## Homo sapiens Solute carrier family 53 member 1 (XPR1)

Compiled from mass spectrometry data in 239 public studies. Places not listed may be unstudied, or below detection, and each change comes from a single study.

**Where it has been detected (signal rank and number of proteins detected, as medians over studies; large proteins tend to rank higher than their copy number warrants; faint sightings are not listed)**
- iPSC-derived dopaminergic neurons | rank 1400 of 8800 (1 study)
- cortical plate | rank 1000 of 2600 (1 study)
- iPSC-derived midbrain progenitor cells | rank 1700 of 6700 (1 study)
- iPSC-derived neural cells | rank 2100 of 8300 (1 study)
- ReN-derived astrocytes | rank 1200 of 2300 (1 study)
- iPSC-derived cortical neurons | rank 1900 of 5500 (2 studies, 440 to 3300)
- craniopharyngioma | rank 1900 of 5300 (1 study)
- KYSE-270 cells | rank 2500 of 8300 (1 study)
- endometrium | rank 1700 of 4000 (1 study)
- iPSC-derived neurons | rank 2300 of 6800 (4 studies, 1800 to 4100)
- iPSC-derived midbrain dopaminergic neurons | rank 2400 of 6800 (2 studies, 2200 to 2700)
- OVCAR-3 cells | rank 2600 of 7300 (1 study)
- D283 Med cells | rank 3000 of 9600 (1 study)
- SaOS-2 cells | rank 2600 of 7000 (1 study)
- induced neurons | rank 2600 of 6700 (4 studies, 1700 to 4000)
- proximal tubular epithelial cells | rank 2600 of 6400 (1 study)
- differentiated neural progenitor cells | rank 2500 of 5900 (1 study)
- iPSC-derived astrocytes (Homo sapiens with JC polyomavirus) | rank 3000 of 7600 (1 study)
- ovarian clear cell carcinoma cells | rank 2700 of 6100 (1 study)
- BE(2)-C cells | rank 3000 of 7400 (1 study)
- NCI-H1568 cells | rank 3000 of 7200 (1 study)
- OV231 cells | rank 3000 of 7200 (1 study)
- iPSC-derived astrocytes | rank 2900 of 6800 (3 studies, 700 to 3800)
- lung | rank 3500 of 8800 (1 study)
- TT cells | rank 3400 of 8100 (1 study)
- MRC-5 cells | rank 3000 of 5900 (1 study)
- NCI-H660 cells | rank 3900 of 9500 (1 study)
- HCCLM3 cells | rank 3000 of 5800 (1 study)
- MRC-5 cells (Homo sapiens with Simian adenovirus Y25 with Severe acute respiratory syndrome coronavirus 2) | rank 3100 of 5900 (1 study)
- induced hepatocytes | rank 3100 of 5900 (1 study)
- K562 cells | rank 3300 of 6900 (16 studies, middle half 2500 to 4000)
- A549 cells (Homo sapiens with Human adenovirus C serotype 5) | rank 3000 of 5600 (1 study)
- N/TERT-1 keratinocytes | rank 3400 of 6900 (1 study)
- diffuse intrinsic pontine glioma cells | rank 2600 of 4100 (1 study)
- trophoblast stem cells | rank 2700 of 4400 (1 study)
- A549 cells (Homo sapiens with Influenza A virus) | rank 3800 of 8600 (1 study)
- NB1 cells | rank 3800 of 8300 (2 studies, 2200 to 5400)
- TIG-3 cells | rank 3400 of 6700 (1 study)
- pancreatic cancer cells | rank 2600 of 4000 (1 study)
- mesenchymal stem cells | rank 3500 of 6800 (1 study)
- OVSAHO cells | rank 3000 of 5000 (1 study)
- HaCaT cells | rank 3600 of 7100 (2 studies, 3200 to 3900)
- cultured breast cell line | rank 3600 of 6900 (1 study)
- SK-N-BE(2) cells | rank 3600 of 6800 (2 studies, 2900 to 4200)
- A549-ACE2 cells | rank 3500 of 6300 (1 study)
- A549 cells (Homo sapiens with Simian adenovirus Y25 with Severe acute respiratory syndrome coronavirus 2) | rank 3500 of 6400 (1 study)
- KURAMOCHI cells | rank 3200 of 5100 (1 study)
- patient-derived tumoroids | rank 3600 of 6600 (1 study)
- A549-ACE2 cells (Homo sapiens with Severe acute respiratory syndrome coronavirus 2) | rank 3500 of 6300 (1 study)
- H460 cells | rank 3600 of 6500 (1 study)
- Huh7 cells | rank 4300 of 9100 (2 studies, 4000 to 4500)
- LNCaP cells | rank 4200 of 8800 (1 study)
- SUM159PT cells | rank 3300 of 5600 (1 study)
- THP-1 macrophages (Homo sapiens with Vaccinia virus) | rank 3900 of 7200 (1 study)
- iPSC-derived neuronal cells | rank 4000 of 7600 (1 study)
- NCI-H292 cells | rank 3500 of 6000 (1 study)
- iPSC-derived cardiac cells | rank 3800 of 6800 (1 study)
- MD55A3 cells | rank 4000 of 7700 (1 study)
- iPSC-derived cardiomyocytes | rank 3700 of 6500 (3 studies, 3600 to 4500)
- MEL202 R625G-DEG cells | rank 4100 of 7900 (1 study)
- A549 cells | rank 3900 of 6900 (11 studies, middle half 3700 to 4100)
- A673 cells | rank 3700 of 6300 (1 study)
- Ewing sarcoma cells | rank 4000 of 7300 (1 study)
- hepatic stellate cells | rank 3800 of 6400 (1 study)
- neural progenitor cells | rank 4100 of 7500 (2 studies, 4000 to 4200)
- SH-SY5Y cells | rank 4100 of 7300 (12 studies, middle half 2400 to 5000)
- cortical organoids | rank 3700 of 6100 (1 study)
- MCF10A cells | rank 3600 of 5600 (1 study)
- organotypic epidermis | rank 3900 of 6700 (1 study)
- 1321N1 cells | rank 5000 of 11000 (1 study)
- cardiac organoids | rank 3900 of 6600 (1 study)
- SK-BR-3 cells | rank 3600 of 5600 (1 study)
- cerebral organoids | rank 4200 of 7500 (3 studies, 3200 to 4700)
- THP-1 macrophages | rank 4100 of 7100 (1 study)
- WM239A cells | rank 4200 of 7200 (1 study)
- MDA-MB-231-LM2 cells | rank 3700 of 5600 (1 study)
- NALM-6 cells | rank 4500 of 8100 (1 study)
- HFFF-TERT fibroblasts | rank 4200 of 7000 (1 study)
- embryoid bodies | rank 4900 of 9500 (1 study)
- SU.86.86 cells | rank 4500 of 7900 (1 study)
- DU145 cells | rank 4000 of 6000 (1 study)
- iPSC-derived microglia | rank 4100 of 6500 (1 study)
- HEK293 cells | rank 4400 of 7200 (6 studies, 2200 to 6300)
- HFFF-TERT fibroblasts (Homo sapiens with Vaccinia virus) | rank 4400 of 7200 (1 study)
- kidney tubular epithelial cells | rank 5000 of 9200 (1 study)
- hippocampal graft (Homo sapiens with Mus musculus) | rank 4600 of 7600 (1 study)
- HaCaT cells (Homo sapiens with Human alphaherpesvirus 1) | rank 4000 of 5800 (1 study)
- myocardium | rank 4100 of 6000 (1 study)
- HAP1 cells | rank 4500 of 7100 (2 studies, 4400 to 4600)
- MCF7 cells | rank 4800 of 8200 (2 studies, 4700 to 5000)
- A-498 cells | rank 4600 of 7400 (1 study)
- SK-MEL-28 cells | rank 5600 of 11000 (1 study)
- BT-549 cells | rank 4600 of 7200 (2 studies)
- COR-L24 cells | rank 5000 of 8500 (1 study)
- HEK293T cells | rank 4700 of 7600 (2 studies, 2600 to 6900)
- OV81.2 cells | rank 4600 of 7200 (1 study)
- embryonic stem cells | rank 5200 of 9300 (2 studies, 4800 to 5700)
- HT-1080 cells | rank 5000 of 8500 (2 studies, 5000 to 5100)
- glioblastoma cells | rank 5100 of 8700 (2 studies, 3600 to 6700)
- Ramos cells | rank 4500 of 6600 (1 study)
- fibroblasts (Homo sapiens with Human betaherpesvirus 5) | rank 4600 of 6900 (1 study)
- A549-hACE2 cells | rank 4600 of 6700 (1 study)
- LS180 cells | rank 5800 of 11000 (1 study)
- MIA PaCa-2 cells | rank 4600 of 6900 (2 studies, 4500 to 4700)
- A549-hACE2 cells (Homo sapiens with Severe acute respiratory syndrome coronavirus 2) | rank 4600 of 6700 (1 study)
- MDA-MB-468 cells | rank 5100 of 8200 (2 studies, 3900 to 6300)
- induced pluripotent stem cells | rank 5000 of 7900 (7 studies, 3800 to 6200)
- ovarian tumor | rank 4900 of 7300 (1 study)
- Ishikawa cells | rank 4700 of 6800 (1 study)
- fibroblasts | rank 4700 of 6800 (1 study)
- T47D cells | rank 4800 of 6900 (1 study)
- PANC-1 cells | rank 5200 of 8200 (2 studies, 5000 to 5500)
- valve interstitial cells | rank 5000 of 7600 (1 study)
- MDA-MB-231 cells | rank 5300 of 8200 (4 studies, 3700 to 6300)
- JJN-3 cells | rank 5400 of 8400 (1 study)
- A375 cells | rank 5600 of 9000 (1 study)
- RC-K8 cells | rank 5200 of 7800 (1 study)
- ARPE-19 cells | rank 5400 of 8300 (1 study)
- IMR-90 cells | rank 5100 of 7500 (1 study)
- T-REx-293 cells | rank 5600 of 8900 (1 study)
- KBM-7 cells | rank 5200 of 7500 (1 study)
- CD4+ T cells | rank 5300 of 7700 (1 study)
- HMy2.C1R cells | rank 5300 of 7700 (1 study)
- trophectoderm-like cells | rank 5700 of 8600 (1 study)
- cultured cancer cells | rank 5600 of 8300 (1 study)
- HCT116 cells | rank 5800 of 9000 (3 studies, 5400 to 6200)
- PC-3 cells | rank 5800 of 9000 (1 study)
- MM.1S cells | rank 5600 of 8300 (1 study)
- HEK293 Flp-In cells | rank 5700 of 8400 (1 study)
- A431 cells | rank 5500 of 7900 (1 study)
- NCI-H2030 cells | rank 5500 of 7900 (1 study)
- foreskin fibroblasts | rank 6000 of 9000 (1 study)
- NCI-H929 cells | rank 5900 of 8500 (1 study)
- prefrontal cortex | rank 6000 of 8500 (1 study)
- PSN1 cells | rank 6200 of 8900 (1 study)

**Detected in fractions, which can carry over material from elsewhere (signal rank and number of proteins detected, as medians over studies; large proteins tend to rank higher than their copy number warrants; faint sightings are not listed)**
- SH-SY5Y cells, plasma membrane | rank 270 of 4600 (1 study)
- NB-EBC1 cells, plasma membrane | rank 320 of 5000 (1 study)
- K562 cells, lysosomal insoluble fraction | rank 320 of 3600 (1 study)
- myoblasts, membranes | rank 430 of 3000 (1 study)
- K562 cells, lysosomes | rank 510 of 3700 (1 study)
- SH-SY5Y cells, mitochondria | rank 470 of 3000 (1 study)
- SK-N-AS cells, plasma membrane | rank 600 of 4400 (1 study)
- SK-N-BE(2)-C cells, plasma membrane | rank 690 of 4900 (1 study)
- K562 cells, mitochondria | rank 630 of 3100 (1 study)
- neuroblastoma xenograft, plasma membrane | rank 770 of 4400 (1 study)
- fetal cortex cerebroids, insoluble extracellular matrix fraction | rank 600 of 2500 (1 study)
- lung adenocarcinoma cell lines, membranes | rank 600 of 2200 (1 study)
- MRC-5 cells, membranes | rank 690 of 2800 (1 study)
- NBL-S cells, plasma membrane | rank 970 of 4800 (1 study)
- Kelly cells, plasma membrane | rank 830 of 3400 (1 study)
- RPE1 cells, chromatin | rank 990 of 4600 (1 study)
- HEK293T cells, lysosomes | rank 770 of 2600 (1 study)
- NGP cells, plasma membrane | rank 1200 of 5500 (1 study)
- NLF cells, plasma membrane | rank 1100 of 4300 (1 study)
- IMR-5 cells, plasma membrane | rank 1100 of 4500 (1 study)

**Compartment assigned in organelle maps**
- plasma membrane | HCC827 cells, HEK293 cells, iNeurons, A549 cells

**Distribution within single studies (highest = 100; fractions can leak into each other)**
- biliary tract cancer cell lines 100, upper aerodigestive tract cancer cell lines 89, ovary cancer cell lines 75, esophagus cancer cell lines 69, down to pleura cancer cell lines 24
- HCC1569 cells 100, HCC1954 cells 61, BT-549 cells 59, HCC70 cells 39, down to SK-BR-3 cells 32
- CAL-51 cells 100, BT-20 cells 78, HCC38 cells 71, HCC1419 cells 70, down to MDA-MB-157 cells 50
- BT-549 cells 100, MDA-MB-453 cells 69, HCC1599 cells 57, MDA-MB-231 cells 56, down to SUM185PE cells 46
- KYSE-270 cells 100, TT cells 58, SU.86.86 cells 25, COR-L24 cells 23
- SK-N-AS cells 100, CAL-33 cells 17, HEK293T cells 11, Jurkat cells 6
- K562 cells 100, A431 cells 27, NCI-H1975 cells 26, NCI-H2030 cells 26, down to SK-MEL-147 cells 12
- fractions of neural stem cells: nucleus 100, whole 52, cytosol 34
- K562 cells 100, NOMO-1 cells 19, MOLM-16 cells 14
- fractions of HEK293T cells: REEP5-positive ER membrane vesicles 100, microsomes 39, whole 15

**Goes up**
- 22Rv1 prostate cancer cells vs benign RWPE-1 cells, both in MEM [human 22Rv1 prostate cancer cells vs human RWPE-1 benign prostate epithelial cells]: 2.1x (n=3)
- cisplatin vs dimethylformamide vehicle [human A549 lung carcinoma cells]: 1.9x (n=5)
- 3D culture vs 2D adherent culture, control shGFP cells [human A673 Ewing sarcoma cells]: 1.3x (n=3)
- STBD1 siRNA knockdown vs control siRNA [human clear cell renal cell carcinoma (ccRCC) cell line cells]: 2x (n=3)
- cortical organoids (IDMA medium) vs undifferentiated iPSCs [10-week cortical organoids differentiated from human induced pluripotent stem cells vs human induced pluripotent stem cells (UCLiOO017-A-1 line)]: 2.4x (n=3)
- cortical organoids (BrainPhys medium) vs undifferentiated iPSCs [10-week cortical organoids differentiated from human induced pluripotent stem cells vs human induced pluripotent stem cells (UCLiOO017-A-1 line)]: 3.4x (n=3)
- STM METTL3 inhibitor vs DMSO [cultured human cells]: 1.4x (n=4)
- 14 days of differentiation (PBS) vs undifferentiated [human neural stem cells differentiated in culture for 14 days vs human neural stem cells in culture]: 1.8x (n=3)
- 5 µM FRB44 vs untreated [patient-derived GNS166 glioma stem cells cultured as adherent neural stem cell cultures]: 1.7x (n=4)
- 5 µM FRB56 vs untreated [patient-derived GNS166 glioma stem cells cultured as adherent neural stem cell cultures]: 1.8x (n=4)
- TGFB1 (10 ng/mL, 48 h) vs untreated [human HCCLM3 hepatocellular carcinoma cells]: 1.6x (n=3)
- 50 µM mitragynine (24 h) vs DMSO vehicle [human HT-29 colorectal adenocarcinoma cells]: 2x (n=5)
- induced hepatocytes vs iPSCs, both control [induced hepatocytes differentiated from human iPSCs in culture vs human induced pluripotent stem cells]: 2x (n=5)
- Ngn2-induced neurons (18 days) vs hiPSCs [human hiPSC-derived Ngn2-induced neurons vs human hiPSCs]: 7.6x (n=2)
- day 10 vs day 0 of neuronal differentiation [H9 human embryonic stem cells differentiating into induced neurons by NGN2 induction]: 1.4x (n=2)
- day 12 vs day 0 of neuronal differentiation [H9 human embryonic stem cells differentiating into induced neurons by NGN2 induction]: 1.4x (n=2)
- 9 days of differentiation vs undifferentiated iPSCs [human iPSC-derived NGN2-induced glial-free excitatory neurons (igNeurons) differentiated from iPSCs]: 1.8x (n=3)
- day 15 vs day 9 of differentiation [human iPSC-derived NGN2-induced glial-free excitatory neurons (igNeurons) differentiated from iPSCs]: 1.8x (n=3)
- day 40 neurons vs undifferentiated iPSCs [human iPSC-derived NGN2-induced glial-free excitatory neurons (igNeurons) differentiated from iPSCs]: 5.1x (n=3)
- day 7 of neuronal induction vs undifferentiated iPSCs [human iPSC-derived cells carrying doxycycline-inducible NGN2, cultured feeder-free]: 3.2x (n=3)
- day 14 of neuronal induction vs undifferentiated iPSCs [human iPSC-derived cells carrying doxycycline-inducible NGN2, cultured feeder-free]: 4.1x (n=3)
- day 60 vs day 5 of maturation, wild type [human iPSC-derived cardiomyocytes]: 16x (n=3)
- day 60 vs day 5 of maturation, cTnC D65A mutant [human iPSC-derived cardiomyocytes]: 5.5x (n=3)
- day 17 of differentiation vs day 0 [human induced pluripotent stem cells differentiated into keratinocytes in culture]: 1.9x (n=5)
- day 7 of neuronal differentiation vs undifferentiated iPSCs [human KOLF2.1J iPSCs differentiated into neurons in culture]: 2x (n=5)
- day 10 of neuronal differentiation vs undifferentiated iPSCs [human KOLF2.1J iPSCs differentiated into neurons in culture]: 4.2x (n=5)
- day 14 of neuronal differentiation vs undifferentiated iPSCs [human KOLF2.1J iPSCs differentiated into neurons in culture]: 9x (n=5)
- day 21 of neuronal differentiation vs undifferentiated iPSCs [human KOLF2.1J iPSCs differentiated into neurons in culture]: 11x (n=5)
- day 28 of neuronal differentiation vs undifferentiated iPSCs [human KOLF2.1J iPSCs differentiated into neurons in culture]: 9.5x (n=5)
- PMA vs untreated, in SNORD98-inactivated cells [human K562 cells with SNORD98 gene inactivated]: 1.8x (n=4)
- PMA vs untreated, in SNORD91A-inactivated cells [human K562 cells with SNORD91A gene inactivated]: 1.9x (n=4)
- MYLIP knockdown vs non-targeting control [lysosomes isolated by Lyso-IP from human K562 CRISPRi cells (total lysosomal extract)]: 1.4x (n=3)
- ATP6V1E1 knockdown vs non-targeting control [lysosomes isolated by Lyso-IP from human K562 CRISPRi cells (total lysosomal extract)]: 1.5x (n=3)
- day 15 of differentiation vs day 0, wild type [human LUHMES cells differentiated towards neurons in culture]: quantified only in WT day 15 (n=3)
- differentiation time point 10 vs time point 1 [human iPSC-derived patterned motor neurons]: 3.9x (n=2)
- DOT1L inhibitor plus EZH2 inhibitor vs DMSO [human OCI-Ly18 diffuse large B cell lymphoma cells]: 1.5x (n=4)
- day 3 vs day 0 of neuronal induction, 2D culture [human ReNcell neural stem cells differentiated into neurons]: 1.4x (n=2)
- day 60 vs day 40 [intact dorsal forebrain-enriched telencephalic organoids grown from human H9 embryonic stem cells]: 1.7x (n=3)
- MVA infection (12 h) vs mock-infected (12 h) [PMA-differentiated human THP-1 macrophages]: 1.4x (n=2)
- MVA infection with cytosine arabinoside (12 h) vs mock-infected (12 h) [PMA-differentiated human THP-1 macrophages]: 1.3x (n=2)
- PMA-differentiated M0 macrophages vs undifferentiated THP-1 monocytes [PMA-differentiated human THP-1 macrophages vs human THP-1 cells]: 1.9x (n=3)
- chloroquine vs untreated [small extracellular vesicles from human triple-negative breast cancer cells]: 1.5x (n=3)

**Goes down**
- TSPAN2 overexpression vs CD63 overexpression [extracellular vesicles from human HEK-293T cells]: 2.1x (n=3)
- iPSC-derived endothelial cells (day 21) vs undifferentiated iPSCs [human iPSC-derived endothelial cells vs human induced pluripotent stem cells]: 2.7x (n=3)
- passage 0 vs day 17 of differentiation [human induced pluripotent stem cells differentiated into keratinocytes in culture]: 1.9x (n=5)
- squamous cell carcinoma vs adenocarcinoma [early-stage non-small cell lung cancer tumours]: 1.4x (n=32)
- large cell carcinoma vs adenocarcinoma [early-stage non-small cell lung cancer tumours]: 1.4x (n=22)
- large cell neuroendocrine carcinoma vs adenocarcinoma [early-stage non-small cell lung cancer tumours]: 1.8x (n=10)
- CTCF degradation by IAA (24 h) vs untreated [human SEM B-cell acute lymphoblastic leukemia cells carrying an auxin-inducible degron on CTCF]: 1.3x (n=3)
- 10 µM TBBPA vs DMSO (4 days) [in vitro differentiated human SGBS adipocytes]: 2.3x (n=4)
- 10 µM TCBPA vs DMSO (4 days) [in vitro differentiated human SGBS adipocytes]: 2.2x (n=4)
- 10 µM TCBPA vs DMSO (8 days) [in vitro differentiated human SGBS adipocytes]: 1.7x (n=4)
- differentiated vs undifferentiated, wild type [human SH-SY5Y neuroblastoma cells]: 1.8x (n=3)
- heterozygous USP7 knockout vs wild type, differentiated [human SH-SY5Y neuroblastoma cells]: 1.8x (n=3)
- hypoxia vs normoxia, both at pH 7.4 [human SW1222 colorectal cancer cells]: 2.5x (n=3)
- H2O2 (60 min) vs untreated [chromatin fraction of human U2OS cells]: 2x (n=4)

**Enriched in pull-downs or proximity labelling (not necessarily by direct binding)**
- 3xFLAG-AMBRA1 pull-down vs 3xFLAG alone, both with pevonedistat [anti-FLAG pull-downs from human BT-12 atypical teratoid rhabdoid tumor cells]: quantified only in BT12 AMBRA1 inhibitor (n=5)
- FLAG-ACAD11 pull-down vs empty vector control pull-down [anti-FLAG pull-downs from human HEK293 cells]: 2.2x (n=5)
- Kir2.1 wild-type BioID vs transmembrane control BioID [BirA*-FLAG bait BioID streptavidin pull-downs from human Flp-In T-REx 293 cells]: quantified only in Kir2.1 WT (n=3)
- PLPBP co-immunoprecipitation vs control IgG [co-immunoprecipitations from human HEK293 cells]: quantified only in PLPBP IP (n=4)
- EPHB6-BirA*-FLAG pull-down vs YFP-BirA*-FLAG control [streptavidin pull-downs from human Flp-In T-REx HEK293 cells expressing BirA* fusion proteins, treated with tetracycline and biotin]: quantified only in EPHB6 bait (n=3)
- FAME immunoprecipitation vs negative control immunoprecipitation [immunoprecipitates from human HEK293 cells expressing mouse FAME]: quantified only in FAME IP (n=6)
- EGFP-MAST1 truncation mast27 pull-down vs EGFP alone [GFP-Trap pull-downs from human HEK293 cells overexpressing EGFP-tagged constructs]: quantified only in MAST1 trunc 27 (n=3)
- EGFP-MAST1 truncation mast116 pull-down vs EGFP alone [GFP-Trap pull-downs from human HEK293 cells overexpressing EGFP-tagged constructs]: quantified only in MAST1 trunc 116 (n=3)
- EGFP-MAST1 truncation mast168 pull-down vs EGFP alone [GFP-Trap pull-downs from human HEK293 cells overexpressing EGFP-tagged constructs]: quantified only in MAST1 trunc 168 (n=3)
- anti-CCT3 IP vs mock IgG IP, nuclear fraction [pull-downs from the nuclear fraction of DSP-crosslinked human HEK293-F cells]: quantified only in nucleus CCT3 (n=4)
- miniTurbo-CSNK1G1 (30 min biotin) vs miniTurbo-V5 alone (60 min biotin) [streptavidin pull-downs from human HEK293T cells]: quantified only in CK1γ1 bait (n=3)
- miniTurbo-CSNK1G3 (30 min biotin) vs miniTurbo-V5 alone (60 min biotin) [streptavidin pull-downs from human HEK293T cells]: quantified only in CK1γ3 bait (n=3)
- EPHA2-BirA*-FLAG BioID vs YFP-BirA*-FLAG control [streptavidin pull-downs from human HEK293 T-REx cells expressing BirA*-FLAG fusions, induced with tetracycline and treated with biotin]: quantified only in EPHA2 BioID (n=3)
- anti-G9a pull-down vs control IgG pull-down [immunoprecipitates from human induced pluripotent stem cells]: quantified only in G9a IP (n=3, technical repeats)
- GFP-PRICKLE1 pull-down vs GFP alone [anti-GFP pull-downs from human MDA-MB-231 breast cancer cells stably expressing GFP or GFP-PRICKLE1]: quantified only in GFP-PRICKLE1 (n=2)
- NDP52 IP vs control IP, both irradiated [human Group 3 medulloblastoma cells]: 15x (n=3)
- MCAM-BirA*-HA pull-down vs Lyn11-BirA*-HA pull-down [BioID streptavidin pull-downs from human melanoma cells]: 2.1x (n=3)
- IFNAR1-TurboID vs Lyn11-GFP-TurboID, no IFN-α2 [streptavidin pull-downs of biotinylated proteins from human MRC-5/hTERT lung fibroblasts expressing TurboID fusions]: 3.3x (n=2)
- IFNAR1-TurboID vs Lyn11-GFP-TurboID, both with IFN-α2 for 20 min [streptavidin pull-downs of biotinylated proteins from human MRC-5/hTERT lung fibroblasts expressing TurboID fusions]: 3.6x (n=3)
- IFNAR1-TurboID vs Lyn11-GFP-TurboID, both with IFN-α2 for 60 min [streptavidin pull-downs of biotinylated proteins from human MRC-5/hTERT lung fibroblasts expressing TurboID fusions]: 3.6x (n=3)
- TYK2-TurboID vs TurboID-GFP-NES, no IFN-α2 [streptavidin pull-downs of biotinylated proteins from human MRC-5/hTERT lung fibroblasts expressing TurboID fusions]: 4.5x (n=3); this study has 2 more such comparisons
- endocytosed biotinylated capture vs control capture, hypoxia [streptavidin pull-downs from patient-derived glioblastoma culture U3047MG]: quantified only in Endocytosed hypoxia (n=3)
- endocytosed biotinylated capture vs control capture, hypoxia [streptavidin pull-downs from patient-derived glioblastoma culture U3017MG]: quantified only in Endocytosed hypoxia (n=3)

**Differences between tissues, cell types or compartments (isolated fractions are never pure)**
- late vs early endosomes, infected without amphotericin B [Homo sapiens A549 cells]: 1.7x lower (n=3)
- cortical plate vs ventricular zone [microdissected layers of human developing neocortex]: 20x higher (n=4, technical repeats)
- nuclear vs cytoplasmic fraction, mock-infected [Homo sapiens foreskin fibroblasts]: quantified only in Nucleus mock (n=3)
- nuclear fraction vs cytoplasmic fraction [Homo sapiens HEK293F cells]: quantified only in nucleus input (n=4)
- HUVECs vs iPSCs [Homo sapiens]: 8x lower (n=3)
- 100,000 g pellet vs 10,000 g pellet [extracellular vesicles from conditioned medium of human Jurkat cells]: 2x higher (n=3)
- nucleus vs cytosol [human neural stem cells]: 2.6x higher (n=4)
- hSYN1::dTomato+ neurons vs SOX2::EGFP+ progenitors at day 60 [Homo sapiens]: 4.5x higher (n=3)

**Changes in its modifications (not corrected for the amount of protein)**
- S666 phosphorylation (Q9UBH6): 30 min anti-IgM stimulation vs unstimulated, both with DMSO solvent [human BL-2 Burkitt lymphoma cells]: 1.3x higher (n=2)
- S666 phosphorylation (Q9UBH6): activation for 18 h vs unstimulated [human Jurkat T cells]: 1.9x higher (n=3)
- S666 phosphorylation (Q9UBH6): vvDD-IL2 vaccinia virus infection vs mock [human PANC-1 pancreatic carcinoma cells]: 1.7x higher (n=4)
- S668 phosphorylation (Q9UBH6): 30 min anti-IgM stimulation vs unstimulated, both with DMSO solvent [human BL-2 Burkitt lymphoma cells]: 1.7x higher (n=2)
- S668 phosphorylation (Q9UBH6): 10% serum (10 min) vs untreated [human BT-474 cells]: 2.2x lower (n=4)
- S668 phosphorylation (Q9UBH6): 10% serum (10 min) vs untreated [human DLD-1 cells]: 2.1x higher (n=4)
- S668 phosphorylation (Q9UBH6): 10% serum (10 min) vs untreated [human HaCaT cells]: 1.7x higher (n=4)
- S668 phosphorylation (Q9UBH6): vvDD-IL2 vaccinia virus infection vs mock [human PANC-1 pancreatic carcinoma cells]: 1.8x higher (n=4)
- S668 phosphorylation (Q9UBH6): DYRK1B-SFB overexpression (doxycycline, 36 h) vs DYRK1B control line [human RPE1 epithelial cells]: 1.8x higher (n=2)
- S668 phosphorylation (Q9UBH6): DYRK1A(WT)-SFB overexpression vs parental [human RPE-1 retinal pigment epithelial cells]: 1.5x higher (n=4)
- S668 phosphorylation (Q9UBH6): 4 days vs 0 min of differentiation [human pluripotent stem cells differentiating into cerebral organoids]: 1.6x higher (n=4)
- S668 phosphorylation (Q9UBH6): 8 days vs 0 min of differentiation [human pluripotent stem cells differentiating into cerebral organoids]: 1.7x higher (n=4)
- S676 phosphorylation (Q9UBH6): bFGF (50 ng/ml, 5 min) vs PBS, both with DMSO pretreatment [human D425 medulloblastoma cells]: 1.6x higher (n=3)
- S676 phosphorylation (Q9UBH6): bFGF (50 ng/ml, 5 min) vs PBS, both with Prostetin pretreatment [human D425 medulloblastoma cells]: 1.5x higher (n=3)
- T690 phosphorylation (Q9UBH6): vvDD-IL2 vaccinia virus infection vs mock [human PANC-1 pancreatic carcinoma cells]: 1.7x lower (n=4)
- T690 phosphorylation (Q9UBH6): USP7 inhibitor (2 h) vs untreated [human retinal pigment epithelial cells]: 1.5x higher (n=3)
- T690 phosphorylation (Q9UBH6): USP7 inhibitor (4 h) vs untreated [human retinal pigment epithelial cells]: 1.9x higher (n=2)
- T690 phosphorylation (Q9UBH6): okadaic acid vs untreated [human retinal pigment epithelial cells]: 1.6x higher (n=3)
- T690 phosphorylation (Q9UBH6): DYRK1A(WT)-SFB overexpression vs parental [human RPE-1 retinal pigment epithelial cells]: 2.4x higher (n=4)
- T690 phosphorylation (Q9UBH6): kinase-dead DYRK1A(K188R)-SFB vs wild-type DYRK1A-SFB overexpression [human RPE-1 retinal pigment epithelial cells]: 2.4x lower (n=4)
- T690 phosphorylation (Q9UBH6): 4 days vs 0 min of differentiation [human pluripotent stem cells differentiating into cerebral organoids]: 1.7x higher (n=4)
- T690 phosphorylation (Q9UBH6): 8 days vs 0 min of differentiation [human pluripotent stem cells differentiating into cerebral organoids]: 2.1x higher (n=4)